# Chromatin-bound partners of GFP-tagged ZBTB7A in human HEK293T cells (ChIP-MS)

ZBTB7A (also called LRF) is a BTB/POZ zinc-finger transcriptional repressor. HEK293T cells with a doxycycline-inducible ZBTB7A–GFP gene at the AAVS1 locus were crosslinked with formaldehyde. Their chromatin was isolated and fragmented, then immunoprecipitated with an anti-GFP antibody. Proteins co-purifying with the tagged factor were compared with those from a GFP-only control processed the same way.

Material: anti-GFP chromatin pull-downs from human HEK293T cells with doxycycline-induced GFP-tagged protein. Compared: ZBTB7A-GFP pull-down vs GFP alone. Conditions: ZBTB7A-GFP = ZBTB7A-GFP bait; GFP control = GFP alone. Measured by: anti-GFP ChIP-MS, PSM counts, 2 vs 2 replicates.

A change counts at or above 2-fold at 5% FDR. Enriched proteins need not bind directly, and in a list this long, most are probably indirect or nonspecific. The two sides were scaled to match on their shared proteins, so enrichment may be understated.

Of 2239 proteins tested, 308 were enriched.

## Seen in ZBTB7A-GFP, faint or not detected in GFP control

| Gene name | Description | Replicates detected |
| --- | --- | --- |
| ZBTB7A | Zinc finger and BTB domain-containing protein 7A | 2/2 |
| CHD4 | Chromodomain-helicase-DNA-binding protein 4 | 2/2 |
| DIS3 | Exosome complex exonuclease RRP44 | 2/2 |
| DDX21 | Nucleolar RNA helicase 2 | 2/2 |
| SUPT16H | FACT complex subunit SPT16 | 2/2 |
| MTA2 | Metastasis-associated protein MTA2 | 2/2 |
| TOP2A | DNA topoisomerase 2-alpha | 2/2 |
| EIF4A3 | Eukaryotic initiation factor 4A-III | 2/2 |
| GATAD2A | Transcriptional repressor p66-alpha | 2/2 |
| MTA1 | Metastasis-associated protein MTA1 | 2/2 |
| MSH6 | DNA mismatch repair protein Msh6 | 2/2 |
| DHX15 | ATP-dependent RNA helicase DHX15 | 2/2 |
| GTF3C1 | General transcription factor 3C polypeptide 1 | 2/2 |
| TRIM33 | E3 ubiquitin-protein ligase TRIM33 | 2/2 |
| CDC5L | Cell division cycle 5-like protein | 2/2 |
| TOP2B | DNA topoisomerase 2-beta | 2/2 |
| GATAD2B | Transcriptional repressor p66-beta | 2/2 |
| WDHD1 | WD repeat and HMG-box DNA-binding protein 1 | 2/2 |
| KDM3A | Lysine-specific demethylase 3A | 2/2 |
| MDN1 | Midasin | 2/2 |
| NOP2 | 28S rRNA (cytosine(4447)-C(5))-methyltransferase | 2/2 |
| TP53 | Cellular tumor antigen p53 | 2/2 |
| MTA3 | Metastasis-associated protein MTA3 | 2/2 |
| SMCHD1 | Structural maintenance of chromosomes flexible hinge domain-containing protein 1 | 2/2 |
| SMC1A | Structural maintenance of chromosomes protein 1A | 2/2 |
| SMC3 | Structural maintenance of chromosomes protein 3 | 2/2 |
| DDX46 | Probable ATP-dependent RNA helicase DDX46 | 2/2 |
| HDAC2 | Histone deacetylase 2 | 2/2 |
| SMARCA5 | SWI/SNF-related matrix-associated actin-dependent regulator of chromatin subfamily A member 5 | 2/2 |
| GTF3C3 | General transcription factor 3C polypeptide 3 | 2/2 |
| HEATR1 | HEAT repeat-containing protein 1 | 2/2 |
| NAT10 | RNA cytidine acetyltransferase | 2/2 |
| DNMT1 | DNA (cytosine-5)-methyltransferase 1 | 2/2 |
| RUVBL2 | RuvB-like 2 | 2/2 |
| RNH1 | Ribonuclease inhibitor | 2/2 |
| NSUN2 | RNA cytosine C(5)-methyltransferase NSUN2 | 2/2 |
| GNL3 | Guanine nucleotide-binding protein-like 3 | 2/2 |
| RAD50 | DNA repair protein RAD50 | 2/2 |
| MCM5 | DNA replication licensing factor MCM5 | 2/2 |
| THOC2 | THO complex subunit 2 | 2/2 |
| CHD3 | Chromodomain-helicase-DNA-binding protein 3 | 2/2 |
| NUMA1 | Nuclear mitotic apparatus protein 1 | 2/2 |
| PDCD11 | Protein RRP5 homolog | 2/2 |
| DNAJA1 | DnaJ homolog subfamily A member 1 | 2/2 |
| TMPO | Lamina-associated polypeptide 2, isoform alpha | 2/2 |
| ZMYM4 | Zinc finger MYM-type protein 4 | 2/2 |
| WDR36 | WD repeat-containing protein 36 | 2/2 |
| RECQL | ATP-dependent DNA helicase Q1 | 2/2 |
| UBTF | Nucleolar transcription factor 1 | 2/2 |
| RNF20 | E3 ubiquitin-protein ligase BRE1A | 2/2 |
| RSL1D1 | Ribosomal L1 domain-containing protein 1 | 2/2 |
| HDAC1 | Histone deacetylase 1 | 2/2 |
| NOP56 | Nucleolar protein 56 | 2/2 |
| CHD8 | Chromodomain-helicase-DNA-binding protein 8 | 2/2 |
| USP7 | Ubiquitin carboxyl-terminal hydrolase 7 | 2/2 |
| RNF40 | E3 ubiquitin-protein ligase BRE1B | 2/2 |
| NOP58 | Nucleolar protein 58 | 2/2 |
| ADNP | Activity-dependent neuroprotector homeobox protein | 2/2 |
| POLE | DNA polymerase epsilon catalytic subunit A | 2/2 |
| RCC2 | Protein RCC2 | 2/2 |
| MYBBP1A | Myb-binding protein 1A | 2/2 |
| COIL | Coilin | 2/2 |
| PRPF3 | U4/U6 small nuclear ribonucleoprotein Prp3 | 2/2 |
| RBM39 | RNA-binding protein 39 | 2/2 |
| MCM4 | DNA replication licensing factor MCM4 | 2/2 |
| TRRAP | Transformation/transcription domain-associated protein | 2/2 |
| PWP2 | Periodic tryptophan protein 2 homolog | 2/2 |
| POLD1 | DNA polymerase delta catalytic subunit | 2/2 |
| GTF3C4 | General transcription factor 3C polypeptide 4 | 2/2 |
| SRRM2 | Serine/arginine repetitive matrix protein 2 | 2/2 |
| CHD1 | Chromodomain-helicase-DNA-binding protein 1 | 2/2 |
| HMGB1 | High mobility group protein B1 | 2/2 |
| DDX47 | Probable ATP-dependent RNA helicase DDX47 | 2/2 |
| GTPBP4 | GTP-binding protein 4 | 2/2 |
| CPSF7 | Cleavage and polyadenylation specificity factor subunit 7 | 2/2 |
| WDR3 | WD repeat-containing protein 3 | 2/2 |
| MKI67 | Proliferation marker protein Ki-67 | 2/2 |
| DEK | Protein DEK | 2/2 |
| DDX23 | Probable ATP-dependent RNA helicase DDX23 | 2/2 |
| MBD3 | Methyl-CpG-binding domain protein 3 | 2/2 |
| CAND1 | Cullin-associated NEDD8-dissociated protein 1 | 2/2 |
| UTP18 | U3 small nucleolar RNA-associated protein 18 homolog | 2/2 |
| TRIM24 | Transcription intermediary factor 1-alpha | 2/2 |
| DDX50 | ATP-dependent RNA helicase DDX50 | 2/2 |
| RPL18A | Large ribosomal subunit protein eL20 | 2/2 |
| HCFC1 | Host cell factor 1 | 2/2 |
| KPNA2 | Importin subunit alpha-1 | 2/2 |
| CTBP1 | C-terminal-binding protein 1 | 2/2 |
| ZMYM3 | Zinc finger MYM-type protein 3 | 2/2 |
| FTSJ3 | pre-rRNA 2'-O-ribose RNA methyltransferase FTSJ3 | 2/2 |
| EXOSC10 | Exosome complex component 10 | 2/2 |
| SMARCA1 | SWI/SNF-related matrix-associated actin-dependent regulator of chromatin subfamily A member 1 | 2/2 |
| CTBP2 | C-terminal-binding protein 2 | 2/2 |
| SMC4 | Structural maintenance of chromosomes protein 4 | 2/2 |
| UHRF1 | E3 ubiquitin-protein ligase UHRF1 | 2/2 |
| WRNIP1 | ATPase WRNIP1 | 2/2 |
| CRNKL1 | Crooked neck-like protein 1 | 2/2 |
| TBL3 | Transducin beta-like protein 3 | 2/2 |
| BPTF | Nucleosome-remodeling factor subunit BPTF | 2/2 |
| NKRF | NF-kappa-B-repressing factor | 2/2 |
| SF3B1 | Splicing factor 3B subunit 1 | 2/2 |
| BMS1 | Ribosome biogenesis protein BMS1 homolog | 2/2 |
| GTF3C5 | General transcription factor 3C polypeptide 5 | 2/2 |
| GRWD1 | Glutamate-rich WD repeat-containing protein 1 | 2/2 |
| LUC7L2 | Putative RNA-binding protein Luc7-like 2 | 2/2 |
| CDC73 | Parafibromin | 2/2 |
| RBM26 | RNA-binding protein 26 | 2/2 |
| SMARCA4 | SWI/SNF-related matrix-associated actin-dependent regulator of chromatin subfamily A member 4 | 2/2 |
| SUPT6H | Transcription elongation factor SPT6 | 2/2 |
| NVL | Nuclear valosin-containing protein-like | 2/2 |
| BRD2 | Bromodomain-containing protein 2 | 2/2 |
| NOL11 | Nucleolar protein 11 | 2/2 |
| ANP32E | Acidic leucine-rich nuclear phosphoprotein 32 family member E | 2/2 |
| PDS5A | Sister chromatid cohesion protein PDS5 homolog A | 2/2 |
| HMCES | Abasic site processing protein HMCES | 2/2 |
| EIF6 | Eukaryotic translation initiation factor 6 | 2/2 |
| NR2F1 | COUP transcription factor 1 | 2/2 |
| DDX52 | Probable ATP-dependent RNA helicase DDX52 | 2/2 |
| SRBD1 | S1 RNA-binding domain-containing protein 1 | 2/2 |
| DHX40 | Probable ATP-dependent RNA helicase DHX40 | 2/2 |
| PRPF4 | U4/U6 small nuclear ribonucleoprotein Prp4 | 2/2 |
| BAZ1B | Tyrosine-protein kinase BAZ1B | 2/2 |
| FANCI | Fanconi anemia group I protein | 2/2 |
| U2AF2 | Splicing factor U2AF 65 kDa subunit | 2/2 |
| SMU1 | WD40 repeat-containing protein SMU1 | 2/2 |
| PPP1CA | Serine/threonine-protein phosphatase PP1-alpha catalytic subunit | 2/2 |
| UTP4 | U3 small nucleolar RNA-associated protein 4 homolog | 2/2 |
| PPP1CC | Serine/threonine-protein phosphatase PP1-gamma catalytic subunit | 2/2 |
| DKC1 | H/ACA ribonucleoprotein complex subunit DKC1 | 2/2 |
| RPL6 | Large ribosomal subunit protein eL6 | 2/2 |
| RBM15 | RNA-binding protein 15 | 2/2 |
| U2SURP | U2 snRNP-associated SURP motif-containing protein | 2/2 |
| NCAPD3 | Condensin-2 complex subunit D3 | 2/2 |
| DDX42 | ATP-dependent RNA helicase DDX42 | 2/2 |
| GTF3C2 | General transcription factor 3C polypeptide 2 | 2/2 |
| NR2F2 | COUP transcription factor 2 | 2/2 |
| SART1 | U4/U6.U5 tri-snRNP-associated protein 1 | 2/2 |
| DDX18 | ATP-dependent RNA helicase DDX18 | 2/2 |
| CSE1L | Exportin-2 | 2/2 |
| SMC2 | Structural maintenance of chromosomes protein 2 | 2/2 |
| TCERG1 | Transcription elongation regulator 1 | 2/2 |
| SMARCAD1 | SWI/SNF-related matrix-associated actin-dependent regulator of chromatin subfamily A containing DEAD/H box 1 | 2/2 |
| SNW1 | SNW domain-containing protein 1 | 2/2 |
| INTS1 | Integrator complex subunit 1 | 2/2 |
| DDX41 | Probable ATP-dependent RNA helicase DDX41 | 2/2 |
| TPX2 | Targeting protein for Xklp2 | 2/2 |
| ZFR | Zinc finger RNA-binding protein | 2/2 |
| BEND3 | BEN domain-containing protein 3 | 2/2 |
| SRSF7 | Serine/arginine-rich splicing factor 7 | 2/2 |
| RING1 | E3 ubiquitin-protein ligase RING1 | 2/2 |
| KIF22 | Kinesin-like protein KIF22 | 2/2 |
| NXF1 | Nuclear RNA export factor 1 | 2/2 |
| WDR75 | WD repeat-containing protein 75 | 2/2 |
| NOSIP | Nitric oxide synthase-interacting protein | 2/2 |
| ZNF638 | Zinc finger protein 638 | 2/2 |
| VDAC2 | Non-selective voltage-gated ion channel VDAC2 | 2/2 |
| USP11 | Ubiquitin carboxyl-terminal hydrolase 11 | 2/2 |
| ZNF687 | Zinc finger protein 687 | 2/2 |
| BLM | RecQ-like DNA helicase BLM | 2/2 |
| KIF2A | Kinesin-like protein KIF2A | 2/2 |
| SBNO1 | Protein strawberry notch homolog 1 | 2/2 |
| CPNE3 | Copine-3 | 2/2 |
| BOP1 | Ribosome biogenesis protein BOP1 | 2/2 |
| PPP1CB | Serine/threonine-protein phosphatase PP1-beta catalytic subunit | 2/2 |
| MRE11 | Double-strand break repair protein MRE11 | 2/2 |
| RBM28 | RNA-binding protein 28 | 2/2 |
| DDX27 | Probable ATP-dependent RNA helicase DDX27 | 2/2 |
| KMT2A | Histone-lysine N-methyltransferase 2A | 2/2 |
| DNTTIP2 | Deoxynucleotidyltransferase terminal-interacting protein 2 | 2/2 |
| RRP12 | RRP12-like protein | 2/2 |
| GMPS | GMP synthase [glutamine-hydrolyzing] | 2/2 |
| UTP15 | U3 small nucleolar RNA-associated protein 15 homolog | 2/2 |
| CSNK2A1 | Casein kinase II subunit alpha | 2/2 |
| TKT | Transketolase | 2/2 |
| SNRNP70 | U1 small nuclear ribonucleoprotein 70 kDa | 2/2 |
| DHX16 | Pre-mRNA-splicing factor ATP-dependent RNA helicase DHX16 | 2/2 |
| HLTF | Helicase-like transcription factor | 2/2 |
| RLF | Zinc finger protein Rlf | 2/2 |
| ACIN1 | Apoptotic chromatin condensation inducer in the nucleus | 2/2 |
| RTCB | RNA-splicing ligase RtcB homolog | 2/2 |
| DNAJA2 | DnaJ homolog subfamily A member 2 | 2/2 |
| PES1 | Pescadillo homolog | 2/2 |
| KHDRBS1 | KH domain-containing, RNA-binding, signal transduction-associated protein 1 | 2/2 |
| TRMT1 | tRNA (guanine(26)-N(2))-dimethyltransferase | 2/2 |
| GNL3L | Guanine nucleotide-binding protein-like 3-like protein | 2/2 |
| TRA2B | Transformer-2 protein homolog beta | 2/2 |
| POLR2B | DNA-directed RNA polymerase II subunit RPB2 | 2/2 |
| CMTR1 | Cap-specific mRNA (nucleoside-2'-O-)-methyltransferase 1 | 2/2 |
| TELO2 | Telomere length regulation protein TEL2 homolog | 2/2 |
| PRPF40A | Pre-mRNA-processing factor 40 homolog A | 2/2 |
| RNF2 | E3 ubiquitin-protein ligase RING2 | 2/2 |
| WIZ | Protein Wiz | 2/2 |
| XPOT | Exportin-T | 2/2 |
| RPL7A | Large ribosomal subunit protein eL8 | 2/2 |
| CPSF2 | Cleavage and polyadenylation specificity factor subunit 2 | 2/2 |
| USP39 | Ubiquitin carboxyl-terminal hydrolase 39 | 2/2 |
| RPL9 | Large ribosomal subunit protein uL6 | 2/2 |
| UTP14A | U3 small nucleolar RNA-associated protein 14 homolog A | 2/2 |
| PLK1 | Serine/threonine-protein kinase PLK1 | 2/2 |
| WDR12 | Ribosome biogenesis protein WDR12 | 2/2 |
| RPS7 | Small ribosomal subunit protein eS7 | 2/2 |
| SIN3A | Paired amphipathic helix protein Sin3a | 2/2 |
| RBM4B | RNA-binding protein 4B | 2/2 |
| RPL10A | Large ribosomal subunit protein uL1 | 2/2 |
| RPL10 | Large ribosomal subunit protein uL16 | 2/2 |
| HMGB3 | High mobility group protein B3 | 2/2 |
| RFC1 | Replication factor C subunit 1 | 2/2 |
| HMGB2 | High mobility group protein B2 | 2/2 |
| RFC4 | Replication factor C subunit 4 | 2/2 |
| RNPS1 | RNA-binding protein with serine-rich domain 1 | 2/2 |
| DCAF13 | DDB1- and CUL4-associated factor 13 | 2/2 |
| EP300 | Histone acetyltransferase p300 | 2/2 |
| TOPBP1 | DNA topoisomerase 2-binding protein 1 | 2/2 |
| NPLOC4 | Nuclear protein localization protein 4 homolog | 2/2 |
| EWSR1 | RNA-binding protein EWS | 2/2 |
| ATP5F1B | ATP synthase F(1) complex subunit beta, mitochondrial | 2/2 |
| HAT1 | Histone acetyltransferase type B catalytic subunit | 2/2 |
| FANCD2 | Fanconi anemia group D2 protein | 2/2 |
| ATR | Serine/threonine-protein kinase ATR | 2/2 |
| BRIX1 | Ribosome biogenesis protein BRX1 homolog | 2/2 |
| EMG1 | Ribosomal RNA small subunit methyltransferase NEP1 | 2/2 |
| VDAC3 | Non-selective voltage-gated ion channel VDAC3 | 2/2 |
| MSH3 | DNA mismatch repair protein Msh3 | 2/2 |
| MACROH2A1 | Core histone macro-H2A.1 | 2/2 |
| NOP14 | Nucleolar protein 14 | 2/2 |
| LIG3 | DNA ligase 3 | 2/2 |
| AURKB | Aurora kinase B | 2/2 |
| SMARCC1 | SWI/SNF complex subunit SMARCC1 | 2/2 |
| NOL6 | Nucleolar protein 6 | 2/2 |
| TOP1 | DNA topoisomerase 1 | 2/2 |
| BCOR | BCL-6 corepressor | 2/2 |
| TEX10 | Testis-expressed protein 10 | 2/2 |
| WDR46 | WD repeat-containing protein 46 | 2/2 |
| SART3 | Spliceosome associated factor 3, U4/U6 recycling protein | 2/2 |
| NCAPG2 | Condensin-2 complex subunit G2 | 2/2 |
| ANLN | Anillin | 2/2 |
| KIF20A | Kinesin-like protein KIF20A | 2/2 |
| ZRANB2 | Zinc finger Ran-binding domain-containing protein 2 | 2/2 |
| RFC2 | Replication factor C subunit 2 | 2/2 |
| KDM2A | Lysine-specific demethylase 2A | 2/2 |
| CSNK2A2 | Casein kinase II subunit alpha' | 2/2 |
| ZNF644 | Zinc finger protein 644 | 2/2 |
| RPS2 | Small ribosomal subunit protein uS5 | 2/2 |
| LUC7L3 | Luc7-like protein 3 | 2/2 |
| HEATR3 | HEAT repeat-containing protein 3 | 2/2 |
| DCAF7 | DDB1- and CUL4-associated factor 7 | 2/2 |
| WDR5 | WD repeat-containing protein 5 | 2/2 |
| MORC2 | ATPase MORC2 | 2/2 |
| RPL3 | Large ribosomal subunit protein uL3 | 2/2 |
| ZNF592 | Zinc finger protein 592 | 2/2 |
| GTF2B | Transcription initiation factor IIB | 2/2 |
| SRSF10 | Serine/arginine-rich splicing factor 10 | 2/2 |
| PBRM1 | Protein polybromo-1 | 2/2 |
| TRA2A | Transformer-2 protein homolog alpha | 2/2 |
| SMARCA2 | SWI/SNF-related matrix-associated actin-dependent regulator of chromatin subfamily A member 2 | 2/2 |
| SMC5 | Structural maintenance of chromosomes protein 5 | 2/2 |
| RPL15 | Large ribosomal subunit protein eL15 | 2/2 |
| PHF8 | Histone lysine demethylase PHF8 | 2/2 |
| CUL1 | Cullin-1 | 2/2 |
| SYMPK | Symplekin | 2/2 |
| RRP9 | U3 small nucleolar RNA-interacting protein 2 | 2/2 |
| PLRG1 | Pleiotropic regulator 1 | 2/2 |
| DHX37 | Probable ATP-dependent RNA helicase DHX37 | 2/2 |
| YTHDC1 | YTH domain-containing protein 1 | 2/2 |
| EIF2S3 | Eukaryotic translation initiation factor 2 subunit 3 | 2/2 |
| DDB1 | DNA damage-binding protein 1 | 2/2 |
| SENP3 | Sentrin-specific protease 3 | 2/2 |
| CBX5 | Chromobox protein homolog 5 | 2/2 |
| WAPL | Wings apart-like protein homolog | 2/2 |
| DNAJB1 | DnaJ homolog subfamily B member 1 | 2/2 |
| RBM19 | Probable RNA-binding protein 19 | 2/2 |
| STRBP | Spermatid perinuclear RNA-binding protein | 2/2 |
| NIFK | MKI67 FHA domain-interacting nucleolar phosphoprotein | 2/2 |
| URB2 | Unhealthy ribosome biogenesis protein 2 homolog | 2/2 |
| EHMT1 | Histone-lysine N-methyltransferase EHMT1 | 2/2 |
| KPNA1 | Importin subunit alpha-5 | 2/2 |
| CSTF1 | Cleavage stimulation factor subunit 1 | 2/2 |
| PCNA | Proliferating cell nuclear antigen | 2/2 |
| PPM1G | Protein phosphatase 1G | 2/2 |
| LUC7L | Putative RNA-binding protein Luc7-like 1 | 2/2 |
| TCEA1 | Transcription elongation factor A protein 1 | 2/2 |
| UTP20 | Small subunit processome component 20 homolog | 2/2 |
| TCOF1 | Treacle protein | 2/2 |
| RPL12 | Large ribosomal subunit protein uL11 | 2/2 |
| RFC5 | Replication factor C subunit 5 | 2/2 |
| RPL11 | Large ribosomal subunit protein uL5 | 2/2 |
| POLD2 | DNA polymerase delta subunit 2 | 2/2 |
| TFIP11 | Tuftelin-interacting protein 11 | 2/2 |
| RBM12B | RNA-binding protein 12B | 2/2 |
| NACC1 | Nucleus accumbens-associated protein 1 | 2/2 |
| PGAM5 | Serine/threonine-protein phosphatase PGAM5, mitochondrial | 2/2 |
| NSD2 | Histone-lysine N-methyltransferase NSD2 | 2/2 |
| KIF2C | Kinesin-like protein KIF2C | 2/2 |
| CHD7 | Chromodomain-helicase-DNA-binding protein 7 | 2/2 |
| CCT7 | T-complex protein 1 subunit eta | 2/2 |
| KPNA6 | Importin subunit alpha-7 | 2/2 |
| POLR2A | DNA-directed RNA polymerase II subunit RPB1 | 2/2 |
| APEX1 | DNA repair nuclease/redox regulator APEX1 | 2/2 |
| RTCA | RNA 3'-terminal phosphate cyclase | 2/2 |
| NOC2L | Nucleolar complex protein 2 homolog | 2/2 |
| UTP25 | U3 small nucleolar RNA-associated protein 25 homolog | 2/2 |
| RPL23 | Large ribosomal subunit protein uL14 | 2/2 |
| POLR1C | DNA-directed RNA polymerases I and III subunit RPAC1 | 2/2 |
| CHD9 | Chromodomain-helicase-DNA-binding protein 9 | 2/2 |
| ORC5 | Origin recognition complex subunit 5 | 2/2 |
| MDC1 | Mediator of DNA damage checkpoint protein 1 | 2/2 |
| DDX56 | Probable ATP-dependent RNA helicase DDX56 | 2/2 |
| POLDIP3 | Polymerase delta-interacting protein 3 | 2/2 |

Several subunits of the NuRD chromatin-remodelling and deacetylase complex (CHD4, MTA1, MTA2 and GATAD2A) are near the top; this complex is a recognized corepressor partner of ZBTB7A. Other top rows, including DDX21, SPT16 and topoisomerase II alpha, are abundant chromatin and nucleolar proteins that often carry over in crosslinked chromatin pull-downs. Nuclear proteins were broadly recovered more strongly than in the control, so enrichment alone does not prove a specific interaction.